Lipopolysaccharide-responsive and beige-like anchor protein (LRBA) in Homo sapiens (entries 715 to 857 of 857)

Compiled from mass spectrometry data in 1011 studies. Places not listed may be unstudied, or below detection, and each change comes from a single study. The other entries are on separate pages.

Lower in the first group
- day 40 neurons vs undifferentiated iPSCs [human iPSC-derived NGN2-induced glial-free excitatory neurons (igNeurons) differentiated from iPSCs]: 15-fold (n=3)
- day 7 of neuronal induction vs undifferentiated iPSCs [human iPSC-derived cells carrying doxycycline-inducible NGN2, cultured feeder-free]: 1.8-fold (n=3)
- day 14 of neuronal induction vs undifferentiated iPSCs [human iPSC-derived cells carrying doxycycline-inducible NGN2, cultured feeder-free]: 1.8-fold (n=3)
- iPSC-derived endothelial cells (day 21) vs undifferentiated iPSCs [human iPSC-derived endothelial cells vs human induced pluripotent stem cells]: 5.1-fold (n=3)
- day 3 of neuronal differentiation vs undifferentiated iPSCs [human KOLF2.1J iPSCs differentiated into neurons in culture]: 2.1-fold (n=5)
- day 7 of neuronal differentiation vs undifferentiated iPSCs [human KOLF2.1J iPSCs differentiated into neurons in culture]: 3.4-fold (n=5)
- day 10 of neuronal differentiation vs undifferentiated iPSCs [human KOLF2.1J iPSCs differentiated into neurons in culture]: 3.7-fold (n=5)
- day 14 of neuronal differentiation vs undifferentiated iPSCs [human KOLF2.1J iPSCs differentiated into neurons in culture]: 4-fold (n=5); this study has 2 more such comparisons
- day 5 vs day 0 of doxycycline-induced NGN3 differentiation [human NGN3-inducible iPSC-derived neurons (NGN3m line) differentiated in culture]: 3.1-fold (n=3)
- day 5 vs day 3 of doxycycline-induced NGN3 differentiation [human NGN3-inducible iPSC-derived neurons (NGN3m line) differentiated in culture]: 2.2-fold (n=3)
- day 7 of differentiation vs day 0 iPSCs [human Ff-I01 iPSCs differentiated into hepatocyte-like cells in 2D culture]: 1.9-fold (n=3)
- day 9 of differentiation vs day 0 iPSCs [human Ff-I01 iPSCs differentiated into hepatocyte-like cells in 2D culture]: 1.5-fold (n=3)
- day 11 of differentiation vs day 0 iPSCs [human Ff-I01 iPSCs differentiated into hepatocyte-like cells in 2D culture]: 1.3-fold (n=3)
- chronic BRAF-inhibitor resistant vs parental, both DMSO-treated [human K029A melanoma cells]: 15-fold (n=3)
- day 15 of differentiation vs day 0, wild type [human LUHMES cells differentiated towards neurons in culture]: 2.2-fold (n=3)
- squamous cell carcinoma vs adenocarcinoma [early-stage non-small cell lung cancer tumours]: 1.3-fold (n=32)
- squamous cell carcinoma vs adenocarcinoma [primary non-small cell lung tumours from patients]: 2.6-fold (n=24)
- MDA-MB-231 triple-negative breast cancer cells vs non-tumorigenic MCF-10A cells [human MDA-MB-231 breast cancer cells vs human MCF-10A breast epithelial cells]: 1.8-fold (n=9)
- neural progenitor cells vs pluripotent stem cells [neural progenitor cells differentiated from human induced pluripotent stem cells vs human induced pluripotent stem cells]: 2.7-fold (n=6)
- day 21 neural stem cells vs day 0 iPSCs [3D neural stem cell spheroids derived from human SBAD2 iPSCs by neural induction vs human SBAD2 induced pluripotent stem cells]: 3.6-fold (n=5)
- EZH2 inhibitor vs DMSO [human OCI-Ly7 diffuse large B cell lymphoma cells]: 1.5-fold (n=4)
- PRLX-93936 (500 nM, 10 h) vs DMSO [human PANC-1 pancreatic cancer cells]: 1.5-fold (n=3)
- pancreatic ductal adenocarcinoma vs normal [formalin-fixed paraffin-embedded pancreas tissue from people]: 2-fold (n=9)
- CTCF degradation by IAA (24 h) vs untreated [human SEM B-cell acute lymphoblastic leukemia cells carrying an auxin-inducible degron on CTCF]: 1.4-fold (n=3)
- CTCF degradation by IAA (48 h) vs untreated [human SEM B-cell acute lymphoblastic leukemia cells carrying an auxin-inducible degron on CTCF]: 1.7-fold (n=3)
- 8 days vs 0 min of differentiation [human pluripotent stem cells differentiating into cerebral organoids]: 1.5-fold (n=4)

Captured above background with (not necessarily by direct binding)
- CAR-BirA BioID vs control construct [streptavidin pull-downs from human 16HBE bronchial epithelial cells]: 7.6-fold (n=4)
- HA-SARS-CoV ORF3a pull-down vs control pull-down [anti-HA pull-downs from human A549 cells expressing HA-tagged viral proteins]: quantified only in SARS ORF3a (n=4)
- wild-type KRAS PhastID pull-down vs no-bait control [PhastID proximity-labeling streptavidin pull-downs from human A549 cells]: 18-fold (n=3)
- KRAS G12C PhastID pull-down vs no-bait control [PhastID proximity-labeling streptavidin pull-downs from human A549 cells]: 20-fold (n=3)
- KRAS G12D PhastID pull-down vs no-bait control [PhastID proximity-labeling streptavidin pull-downs from human A549 cells]: 19-fold (n=3)
- 3xFLAG-AMBRA1 pull-down vs 3xFLAG alone [anti-FLAG pull-downs from human BT-12 atypical teratoid rhabdoid tumor cells]: quantified only in BT12 AMBRA1 (n=5)
- 3xFLAG-AMBRA1 pull-down vs 3xFLAG alone [anti-FLAG pull-downs from human BT-16 atypical teratoid rhabdoid tumor cells]: quantified only in BT16 AMBRA1 (n=5)
- 3xFLAG-AMBRA1 pull-down vs 3xFLAG alone, both with pevonedistat [anti-FLAG pull-downs from human BT-16 atypical teratoid rhabdoid tumor cells]: 2.4-fold (n=5)
- 3xFLAG-AMBRA1 pull-down vs 3xFLAG alone, both with pevonedistat [anti-FLAG pull-downs from human CHLA-266 atypical teratoid rhabdoid tumor cells]: 2.1-fold (n=5)
- RNPS1 C-terminal deletion-TurboID vs NLS-TurboID control [streptavidin pull-downs of biotinylated proteins from human HEK293 Flp-In T-REx cells expressing FLAG-TurboID constructs]: quantified only in RNPS1 DelC (n=4)
- RNPS1 RRM-TurboID vs NLS-TurboID control [streptavidin pull-downs of biotinylated proteins from human HEK293 Flp-In T-REx cells expressing FLAG-TurboID constructs]: quantified only in RNPS1 RRM (n=4)
- TurboID-CFTR WT pull-down vs non-transfected cells [streptavidin pull-downs of biotinylated proteins from human HEK293 cells]: 14-fold (n=4)
- BirA*-LSD1 pull-down vs BirA*-NLS [streptavidin pull-downs from human HEK293T cells transiently expressing BirA* fusion proteins]: 4.2-fold (n=3)
- HDAC1-BirA* pull-down vs BirA*-NLS [streptavidin pull-downs from human HEK293T cells transiently expressing BirA* fusion proteins]: 4.6-fold (n=3)
- BirA*-CoREST1 pull-down vs BirA*-NLS [streptavidin pull-downs from human HEK293T cells transiently expressing BirA* fusion proteins]: 3.1-fold (n=3)
- BirA*-PHF21A pull-down vs BirA*-NLS [streptavidin pull-downs from human HEK293T cells transiently expressing BirA* fusion proteins]: 4.6-fold (n=3)
- APEX2-SEC13 vs APEX2 alone, in parental cells [human 293T cells expressing APEX2 alone or APEX2-tagged ER exit site components]: quantified only in PAR SEC13 (n=4)
- APEX2-SEC24A vs APEX2 alone, in parental cells [human 293T cells expressing APEX2 alone or APEX2-tagged ER exit site components]: quantified only in PAR SEC24A (n=4)
- APEX2-SEC12 vs APEX2 alone, in TECPR2 mutant cells [human 293T cells expressing APEX2 alone or APEX2-tagged ER exit site components]: quantified only in MUT SEC12 (n=4)
- APEX2-SEC13 vs APEX2 alone, in TECPR2 mutant cells [human 293T cells expressing APEX2 alone or APEX2-tagged ER exit site components]: quantified only in MUT SEC13 (n=4); this study has 3 more such comparisons
- miniTurbo-CSNK1G1 (30 min biotin) vs miniTurbo-V5 alone (60 min biotin) [streptavidin pull-downs from human HEK293T cells]: quantified only in CK1γ1 bait (n=3)
- miniTurbo-CSNK1G3 (30 min biotin) vs miniTurbo-V5 alone (60 min biotin) [streptavidin pull-downs from human HEK293T cells]: quantified only in CK1γ3 bait (n=3)
- TRMT112-BirA* pull-down vs BirA* alone [BioID streptavidin pull-downs from human HEK293T cells]: 2.4-fold (n=5)
- TRMT112-BirA* pull-down vs eGFP-BirA* [BioID streptavidin pull-downs from human HEK293T cells]: 2.5-fold (n=5)
- EPHA2-BirA*-FLAG BioID vs YFP-BirA*-FLAG control [streptavidin pull-downs from human HEK293 T-REx cells expressing BirA*-FLAG fusions, induced with tetracycline and treated with biotin]: 10-fold (n=3)
- IFNAR1-TurboID vs Lyn11-GFP-TurboID, no IFN-α2 [streptavidin pull-downs of biotinylated proteins from human MRC-5/hTERT lung fibroblasts expressing TurboID fusions]: quantified only in IFNAR1 0 min (n=2)
- IFNAR1-TurboID vs Lyn11-GFP-TurboID, both with IFN-α2 for 60 min [streptavidin pull-downs of biotinylated proteins from human MRC-5/hTERT lung fibroblasts expressing TurboID fusions]: quantified only in IFNAR1 60 min (n=3)
- BirA-KINDLIN3 vs wild type, both with biotin [streptavidin pull-downs from human NB4 promyelocytic leukemia cells differentiated with ATRA for 7 days]: quantified only in BirA-KINDLIN3 + biotin (n=3)
- BirA-KINDLIN3 vs wild type, both without added biotin [streptavidin pull-downs from human NB4 promyelocytic leukemia cells differentiated with ATRA for 7 days]: quantified only in BirA-KINDLIN3 no biotin (n=3)
- APEX2-CCNF biotinylation with biotin-phenol vs without biotin-phenol [streptavidin pull-downs from human SH-SY5Y cells stably expressing myc-APEX2-CCNF]: 3.9-fold (n=3)
- Rab27a-APEX2 pull-down vs NES-APEX2 pull-down [streptavidin pull-downs of biotinylated proteins from human umbilical vein endothelial cells (HUVEC)]: 2.3-fold (n=3)

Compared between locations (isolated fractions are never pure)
- embryonal carcinoma cells vs foreskin fibroblasts [Homo sapiens]: 2.3-fold higher (n=3)
- primary adipocytes vs stromal vascular fraction [Homo sapiens]: 1.8-fold lower (n=7)
- supermeres vs extracellular vesicle pellet, 2D culture [conditioned medium of human DiFi colorectal cancer cells]: 9.7-fold lower (n=3)
- embryonic stem cells vs foreskin fibroblasts [Homo sapiens]: 10-fold higher (n=3)
- epithelium overlying fibroblastic foci vs IPF alveoli [laser-capture microdissected formalin-fixed lung tissue from humans]: 2.7-fold higher (n=11)
- FOXJ1-positive vs FOXJ1-negative epithelium [laser-microdissected epithelial cells from human fallopian tube lesions and high-grade serous carcinoma]: 1.8-fold higher (n=25)
- fibroblastic foci vs IPF alveoli [laser-capture microdissected formalin-fixed lung tissue from humans]: 3.6-fold lower (n=12)
- fibroblasts vs iPSCs [Homo sapiens]: 2.4-fold lower (n=3)
- foreskin fibroblasts vs H9 embryonic stem cells [Homo sapiens]: 1.9-fold lower (n=3)
- foreskin fibroblasts vs HS980 embryonic stem cells [Homo sapiens]: 1.6-fold lower (n=3)
- HCT116 vs HCT15 cells, both with BSA vehicle [Homo sapiens]: 6.4-fold higher (n=6)
- nuclear fraction vs cytoplasmic fraction [Homo sapiens HEK293F cells]: 3.2-fold lower (n=4)
- microsomes vs cell lysate [human HEK293T cells expressing cleavable epitope-tagged REEP5]: 1.5-fold lower (n=3)
- microsomes vs cell lysate [human HEK293T cells expressing cleavable epitope-tagged SEC61b]: 1.3-fold lower (n=3)
- hepatic stellate cells vs hepatocytes [Homo sapiens]: 4.5-fold lower (n=3)
- HepG2 cells vs PH5CH hepatocytes [Homo sapiens]: 2-fold higher (n=3)
- HLE cells vs PH5CH hepatocytes [Homo sapiens]: 1.5-fold higher (n=3)
- HUVECs vs iPSCs [Homo sapiens]: 3.8-fold lower (n=3)
- hiPS cells vs HEK293 cells, both carrying inducible KRAB-dCas9 [Homo sapiens]: 2.2-fold higher (n=3)
- KURAMOCHI vs OVSAHO cells [Homo sapiens]: 2.4-fold lower (n=6)
- KURAMOCHI vs NIHOVCAR3 cells [Homo sapiens]: 3.2-fold lower (n=6)
- KURAMOCHI vs CAOV3 cells [Homo sapiens]: 2.4-fold lower (n=6)
- MoVes vs small EVs [extracellular vesicles from human MDA-MB-231 breast cancer cells]: 1.6-fold lower (n=3)
- nucleus vs whole cell input [human neural stem cells]: 2-fold lower (n=4)
- nucleus vs cytosol [human neural stem cells]: 2.1-fold lower (n=4)
- stroma vs tumor epithelium [Homo sapiens]: 10-fold lower (n=15)
- RS4;11 B-ALL cells vs EBV B lymphoblastoid cells [Homo sapiens cell surface]: 9.7-fold lower (n=3)

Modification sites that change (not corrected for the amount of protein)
- K175 acetylation (P50851): HDAC3 knockout with catalytically inactive HDAC3 vs wild type [human HAP1 cells]: 1.6-fold lower (n=3)
- S10 phosphorylation (P50851): cisplatin for 24 h vs untreated, V5 control cells [human OVCAR5 ovarian cancer cells]: 3.4-fold higher (n=4)
- S10 phosphorylation (P50851): 4 days vs 0 min of differentiation [human pluripotent stem cells differentiating into cerebral organoids]: 1.7-fold lower (n=4)
- S10 phosphorylation (P50851): 8 days vs 0 min of differentiation [human pluripotent stem cells differentiating into cerebral organoids]: 1.8-fold lower (n=4)
- S1052 phosphorylation (P50851): 10% serum (10 min) vs untreated [human HaCaT cells]: 7.6-fold lower (n=4)
- S1052 phosphorylation (P50851): 10% serum (10 min) vs untreated [human MIA PaCa-2 cells]: 4.8-fold lower (n=4)
- S1084 phosphorylation (P50851): CRP-XL (10 µg/ml, 5 min) vs resting [washed blood platelets from healthy adult volunteers]: 1.4-fold higher (n=5)
- S1086 phosphorylation (P50851): vvDD-IL2 vaccinia virus infection vs mock [human PANC-1 pancreatic carcinoma cells]: 1.6-fold lower (n=4)
- S1100 phosphorylation (P50851): cisplatin for 24 h vs untreated, V5 control cells [human OVCAR5 ovarian cancer cells]: 1.6-fold lower (n=4)
- S1100 phosphorylation (P50851): cisplatin for 24 h vs untreated, V5-CT45 cells [human OVCAR5 ovarian cancer cells]: 1.8-fold lower (n=4)
- S1100 phosphorylation (P50851): vvDD-IL2 vaccinia virus infection vs mock [human PANC-1 pancreatic carcinoma cells]: 2-fold lower (n=4)
- S1100 phosphorylation (P50851): MRTX1257 (72 h) vs DMSO [human SW837 colorectal cancer cells]: 1.9-fold lower (n=4)
- S1135 phosphorylation (P50851): 30 min anti-IgM stimulation vs unstimulated, both with DMSO solvent [human BL-2 Burkitt lymphoma cells]: 1.3-fold higher (n=2)
- S1135 phosphorylation (P50851): 10% serum (10 min) vs untreated [human DLD-1 cells]: 2.5-fold higher (n=4)
- S1135 phosphorylation (P50851): cisplatin for 24 h vs untreated, V5-CT45 cells [human OVCAR5 ovarian cancer cells]: 1.6-fold higher (n=4)
- S1135 phosphorylation (P50851): SCF (30 min) vs untreated [human skin-derived mast cells cultured from skin]: quantified only in SCF 30 min (n=3)
- S1135 phosphorylation (P50851): SCF (30 min) vs untreated [human skin-derived mast cells cultured from foreskin tissue]: quantified only in SCF 30 min (n=3)
- S1135 phosphorylation (P50851): 8 days vs 0 min of differentiation [human pluripotent stem cells differentiating into cerebral organoids]: 1.8-fold lower (n=4)
- S1135 phosphorylation (P50851): ETC-159 (56 h) vs vehicle [orthotopic xenograft tumours of human HPAF-II pancreatic cancer cells in NSG mice]: 2.2-fold higher (n=5)
- S1139 phosphorylation (P50851): cisplatin for 24 h vs untreated, V5-CT45 cells [human OVCAR5 ovarian cancer cells]: 2.8-fold higher (n=4)
- S1203 phosphorylation (P50851): CRP-XL (10 µg/ml, 5 min) vs resting [washed blood platelets from healthy adult volunteers]: 1.9-fold higher (n=5)
- S1231 phosphorylation (P50851): 10% serum (10 min) vs untreated [human DLD-1 cells]: 1.8-fold higher (n=4)
- S1231 phosphorylation (P50851): 10% serum (10 min) vs untreated [human ML-1 cells]: 1.6-fold higher (n=4)
- S1231 phosphorylation (P50851): cisplatin for 24 h vs untreated, V5-CT45 cells [human OVCAR5 ovarian cancer cells]: 2-fold lower (n=4)
- S1261 phosphorylation (P50851): 10% serum (10 min) vs untreated [human DLD-1 cells]: 1.6-fold lower (n=4)
- S1261 phosphorylation (P50851): 10% serum (10 min) vs untreated [human HaCaT cells]: 6.1-fold lower (n=4)
- S1261 phosphorylation (P50851): 10% serum (10 min) vs untreated [human ML-1 cells]: 1.5-fold lower (n=4)
- S1261 phosphorylation (P50851): LB-100 (4 µM, 12 h) vs untreated [human SW-480 colorectal adenocarcinoma cells]: 2.1-fold higher (n=4)
- S1477 phosphorylation (P50851): 10% serum (10 min) vs untreated [human cardiac myocytes (HCM) in culture]: 6-fold higher (n=4)
- S1488 phosphorylation (P50851): 30 min anti-IgM stimulation vs unstimulated, both with DMSO solvent [human BL-2 Burkitt lymphoma cells]: 2.2-fold higher (n=2)
- S1488 phosphorylation (P50851): CRP-XL (10 µg/ml, 5 min) vs resting [washed blood platelets from healthy adult volunteers]: 4.9-fold higher (n=5)
- S1488 phosphorylation (P50851): 10% serum (10 min) vs untreated [human BT-474 cells]: 1.7-fold higher (n=4)
- S1488 phosphorylation (P50851): 10% serum (10 min) vs untreated [human cardiac myocytes (HCM) in culture]: 3.1-fold higher (n=4)
- S1488 phosphorylation (P50851): Salmonella infection (30 min) vs uninfected [human HCT116 cells]: 5.9-fold higher (n=3)
- S1488 phosphorylation (P50851): Salmonella infection (2 h) vs uninfected [human HCT116 cells]: 5-fold higher (n=3)
- S1488 phosphorylation (P50851): USP7 inhibitor (2 h) vs untreated [human retinal pigment epithelial cells]: 1.9-fold higher (n=3)
- S1488 phosphorylation (P50851): USP7 inhibitor (4 h) vs untreated [human retinal pigment epithelial cells]: 1.6-fold higher (n=2)
- S1488 phosphorylation (P50851): okadaic acid vs untreated [human retinal pigment epithelial cells]: 1.5-fold higher (n=3)
- S1498 phosphorylation (P50851): Salmonella infection for 2 h vs 30 min [human HCT116 cells]: 1.5-fold higher (n=3)
- S1498 phosphorylation (P50851): DYRK1A(WT)-SFB overexpression vs parental [human RPE-1 retinal pigment epithelial cells]: 2.9-fold higher (n=4)
- S1498 phosphorylation (P50851): kinase-dead DYRK1A(K188R)-SFB vs wild-type DYRK1A-SFB overexpression [human RPE-1 retinal pigment epithelial cells]: 3.2-fold lower (n=4)
- S1767 phosphorylation (P50851): 8 days vs 0 min of differentiation [human pluripotent stem cells differentiating into cerebral organoids]: 1.4-fold lower (n=4)
- S1787 phosphorylation (P50851): CRP-XL (10 µg/ml, 5 min) vs resting [washed blood platelets from healthy adult volunteers]: 2.1-fold lower (n=5)
- S2064 phosphorylation (P50851): CRP-XL (10 µg/ml, 5 min) vs resting [washed blood platelets from healthy adult volunteers]: 1.5-fold lower (n=5)
- S2064 phosphorylation (P50851): 8 days vs 0 min of differentiation [human pluripotent stem cells differentiating into cerebral organoids]: 1.4-fold lower (n=4)
- S2201 phosphorylation (P50851): 4 days vs 0 min of differentiation [human pluripotent stem cells differentiating into cerebral organoids]: 1.3-fold lower (n=4)
- S2201 phosphorylation (P50851): 8 days vs 0 min of differentiation [human pluripotent stem cells differentiating into cerebral organoids]: 1.6-fold lower (n=4)
- S2496 phosphorylation (P50851): 30 min anti-IgM stimulation vs unstimulated, both with DMSO solvent [human BL-2 Burkitt lymphoma cells]: 2.4-fold higher (n=2)
- S2496 phosphorylation (P50851): copanlisib plus subasumstat (24 h) vs vehicle control (24 h) [human pancreatic ductal adenocarcinoma cells]: 2.1-fold higher (n=3)
- S2496 phosphorylation (P50851): USP7 inhibitor (4 h) vs untreated [human retinal pigment epithelial cells]: 1.7-fold higher (n=2)
- S2496 phosphorylation (P50851): DYRK1A(WT)-SFB overexpression vs parental [human RPE-1 retinal pigment epithelial cells]: 1.7-fold higher (n=4)
- S2496 phosphorylation (P50851): kinase-dead DYRK1A(K188R)-SFB vs wild-type DYRK1A-SFB overexpression [human RPE-1 retinal pigment epithelial cells]: 1.4-fold lower (n=4)
- S2788 phosphorylation (P50851): 10% serum (10 min) vs untreated [human BT-474 cells]: 12-fold higher (n=4)
- S3 phosphorylation (P50851): 4 days vs 0 min of differentiation [human pluripotent stem cells differentiating into cerebral organoids]: 1.7-fold lower (n=4)
- S968 phosphorylation (P50851): CRP-XL (10 µg/ml, 5 min) vs resting [washed blood platelets from healthy adult volunteers]: 1.7-fold higher (n=5)
- S979 phosphorylation (P50851): 30 min anti-IgM stimulation vs unstimulated, both with DMSO solvent [human BL-2 Burkitt lymphoma cells]: 1.5-fold lower (n=2)
- S979 phosphorylation (P50851): 10% serum (10 min) vs untreated [human HaCaT cells]: 8-fold lower (n=4)
- T2062 phosphorylation (P50851): 8 days vs 0 min of differentiation [human pluripotent stem cells differentiating into cerebral organoids]: 1.5-fold lower (n=4)
- Y1110 phosphorylation (P50851): 30 min anti-IgM stimulation vs unstimulated, both with DMSO solvent [human BL-2 Burkitt lymphoma cells]: 2.3-fold higher (n=2)